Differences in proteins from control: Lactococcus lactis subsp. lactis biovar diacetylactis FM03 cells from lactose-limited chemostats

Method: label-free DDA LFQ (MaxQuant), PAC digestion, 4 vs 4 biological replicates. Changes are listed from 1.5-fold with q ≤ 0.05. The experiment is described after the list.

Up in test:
WP_003132255.1 (flavin reductase family protein): 32x, 4/4 agree; WP_010905580.1 (cadmium-translocating P-type ATPase): 30x, 4/4 agree; WP_010905093.1 (ring-cleaving dioxygenase): 29x, 4/4 agree; WP_010906194.1 (nitroreductase family protein): 17x, 4/4 agree; WP_010905590.1 (copper-translocating P-type ATPase): 8.8x, 4/4 agree; WP_001291323.1 (cadmium-translocating P-type ATPase): 7.8x, 2/2 agree; oppD (murein tripeptide/oligopeptide ABC transporter ATP-binding protein OppD): 5.1x, 4/4 agree; mnmA (tRNA-specific 2-thiouridylase MnmA): 4.6x, 4/4 agree; opuAA (Glycine betaine transport ATP-binding protein OpuAA): 4.5x, 4/4 agree; WP_010906412.1 (cation-translocating P-type ATPase): 4.1x, 3/3 agree; pyrC (Dihydroorotase): 3.9x, 4/4 agree; trhO (tRNA uridine(34) hydroxylase): 3.8x, 4/4 agree; WP_003132457.1 (aspartate kinase): 3.7x, 4/4 agree; dltA (D-alanine--D-alanyl carrier protein ligase): 3.4x, 4/4 agree; NZ_MF150536.1_prot_32 (DeoR/GlpR family DNA-binding transcription regulator): 3.3x, 4/4 agree; pyrB (Aspartate carbamoyltransferase catalytic subunit): 3.2x, 4/4 agree; WP_003131461.1 (PspC domain-containing protein): 3.2x, 4/4 agree.
hom (Homoserine dehydrogenase): 3.1x, 4/4 agree; WP_003131663.1 (helix-turn-helix transcriptional regulator): 3x, 4/4 agree; WP_010906232.1 (tRNA dihydrouridine synthase DusB): 3x, 4/4 agree; prfC (Peptide chain release factor 3): 2.8x, 4/4 agree; pepO (endopeptidase PepO): 2.8x, 4/4 agree; pyrE (Orotate phosphoribosyltransferase): 2.7x, 4/4 agree; WP_003130445.1 (ABC transporter permease/substrate binding protein): 2.6x, 4/4 agree; WP_003131459.1 (DUF4097 domain-containing protein): 2.6x, 4/4 agree; carA (Carbamoyl phosphate synthase small chain): 2.6x, 4/4 agree; WP_003132585.1 (copper ion binding protein): 2.5x, 4/4 agree; WP_010906035.1 (hydroxymethylglutaryl-CoA reductase, degradative): 2.3x, 4/4 agree; htrA (Serine protease Do-like HtrA): 2.2x, 4/4 agree; WP_003130192.1 (glutamate racemase): 2.2x, 3/3 agree; thrB (Homoserine kinase): 2.2x, 4/4 agree; WP_003129980.1 (penicillin-binding protein 1A): 2.1x, 4/4 agree; WP_003130967.1 (class 1b ribonucleoside-diphosphate reductase subunit alpha): 2.1x, 4/4 agree; WP_003129655.1 (ABC transporter ATP-binding protein/permease): 2.1x, 4/4 agree.
pepX (Xaa-Pro dipeptidyl-peptidase): 2x, 4/4 agree; cysS (Cysteine--tRNA ligase): 1.8x, 4/4 agree.

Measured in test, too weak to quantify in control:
WP_010905645.1 (endonuclease): 4/4 replicates.

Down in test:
WP_003130398.1 (lactate utilization protein C): 15x, 2/2 agree; dhaL (PTS-dependent dihydroxyacetone kinase, ADP-binding subunit DhaL): 14x, 4/4 agree; WP_003130326.1 (alcohol dehydrogenase AdhP): 13x, 4/4 agree; WP_010905613.1 (2,3-butanediol dehydrogenase): 11x, 4/4 agree; WP_086383627.1 (phosphate/phosphite/phosphonate ABC transporter substrate-binding protein): 9x, 3/3 agree; yhjA (UPF0337 protein YhjA): 7.4x, 4/4 agree; dld (D-lactate dehydrogenase): 7.3x, 2/2 agree; WP_010905431.1 (peptide ABC transporter substrate-binding protein): 7.2x, 4/4 agree; WP_003131491.1 (hypothetical protein): 6.4x, 2/2 agree; WP_010905884.1 (VOC family protein): 5.3x, 4/4 agree; WP_010906003.1 (ABC transporter substrate-binding protein): 5.2x, 4/4 agree; WP_004255008.1 (zinc ribbon domain-containing protein): 4.3x, 4/4 agree; WP_004254704.1 (glycoside-pentoside-hexuronide (GPH):cation symporter): 4.2x, 4/4 agree; WP_003131411.1 ((S)-acetoin forming diacetyl reductase): 4x, 4/4 agree; WP_010905528.1 (zinc-binding alcohol dehydrogenase family protein): 4x, 4/4 agree; WP_003131479.1 (Asp23/Gls24 family envelope stress response protein): 3.7x, 4/4 agree; WP_010906257.1 (hypothetical protein): 3.4x, 4/4 agree; WP_010905425.1 (methylated-DNA--[protein]-cysteine S-methyltransferase): 3.2x, 4/4 agree; WP_003130680.1 (peptide-methionine (S)-S-oxide reductase MsrA): 3.1x, 3/3 agree; WP_003131027.1 (Asp23/Gls24 family envelope stress response protein): 3.1x, 4/4 agree; WP_003131189.1 (aldo/keto reductase): 3.1x, 4/4 agree; ylcA (UPF0291 protein YlaC): 3x, 4/4 agree; WP_003129491.1 (Ohr family peroxiredoxin): 3x, 4/4 agree; WP_010905973.1 (BMP family protein): 3x, 4/4 agree; WP_003131474.1 (VOC family protein): 3x, 4/4 agree; WP_003129579.1 (formate C-acetyltransferase): 2.9x, 4/4 agree.
WP_010906263.1 (hypothetical protein): 2.9x, 4/4 agree; WP_003132546.1 (NAD(P)-dependent oxidoreductase): 2.8x, 4/4 agree; WP_086383719.1 (hypothetical protein): 2.7x, 4/4 agree; acyP (Acylphosphatase): 2.7x, 4/4 agree; WP_012897405.1 (4-alpha-glucanotransferase): 2.7x, 4/4 agree; WP_010906169.1 (hypothetical protein): 2.5x, 4/4 agree; WP_031297004.1 (decarboxylating 6-phosphogluconate dehydrogenase): 2.5x, 4/4 agree; WP_010906108.1 (O-methyltransferase): 2.5x, 4/4 agree; WP_004254708.1 (galactose-1-epimerase): 2.4x, 4/4 agree; WP_010905516.1 (glucose-1-phosphate adenylyltransferase subunit GlgD): 2.4x, 4/4 agree; WP_010906390.1 (NAD(P)-dependent oxidoreductase): 2.4x, 4/4 agree; ptcB (PTS system cellobiose-specific EIIB component): 2.4x, 4/4 agree; WP_010906287.1 (amino acid ABC transporter substrate-binding protein): 2.4x, 4/4 agree; rpoZ (DNA-directed RNA polymerase subunit omega): 2.3x, 4/4 agree; WP_010906312.1 (metal ABC transporter substrate-binding protein): 2.3x, 4/4 agree; WP_031296770.1 (anaerobic ribonucleoside-triphosphate reductase activating protein): 2.2x, 4/4 agree; WP_003132066.1 (hypothetical protein): 2.2x, 4/4 agree; WP_010905479.1 (type I restriction endonuclease subunit R): 2.1x, 4/4 agree; WP_003132796.1 (diacylglycerol kinase family lipid kinase): 2.1x, 4/4 agree; WP_003132002.1 (hypothetical protein): 2.1x, 4/4 agree; WP_003131693.1 (peroxiredoxin): 2x, 4/4 agree; galT (Galactose-1-phosphate uridylyltransferase): 2x, 4/4 agree; WP_010906128.1 (F0F1 ATP synthase subunit B): 1.9x, 4/4 agree; WP_003131683.1 (YdbC family protein): 1.9x, 4/4 agree; glmS (Glutamine--fructose-6-phosphate aminotransferase [isomerizing]): 1.9x, 4/4 agree; WP_003132198.1 (helix-turn-helix domain-containing protein): 1.9x, 4/4 agree.
WP_003130896.1 (PTS system mannose/fructose/sorbose family transporter subunit IID): 1.8x, 4/4 agree; WP_021214669.1 (Holliday junction resolvase RuvX): 1.8x, 4/4 agree; deoB (Phosphopentomutase): 1.8x, 4/4 agree.

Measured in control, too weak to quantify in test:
WP_003130400.1 (LutB/LldF family L-lactate oxidation iron-sulfur protein): 4/4 replicates; murQ (N-acetylmuramic acid 6-phosphate etherase): 4/4 replicates.

The comparison: pH 8 vs pH 7. This comparison contrasts Lactococcus lactis FM03 grown at mildly alkaline pH 8 with growth at neutral pH 7. Both conditions used anaerobic, lactose-limited chemostats at the same dilution rate of 0.2 per hour, so growth rate did not differ, and each run visited both pH values in a randomised order. L. lactis is a lactic acid bacterium adapted to acidic environments.

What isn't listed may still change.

At pH 8, several enzymes of de novo pyrimidine synthesis rise (CarA, PyrB, PyrC, PyrE), along with DltA, which adds D-alanine to teichoic acids in the cell envelope, and the stress protease HtrA. Metal-translocating P-type ATPases and OpuAA also increase. Lactate utilisation proteins, the PTS dihydroxyacetone kinase subunit DhaL, alcohol dehydrogenase AdhP and the butanediol/acetoin enzymes decrease.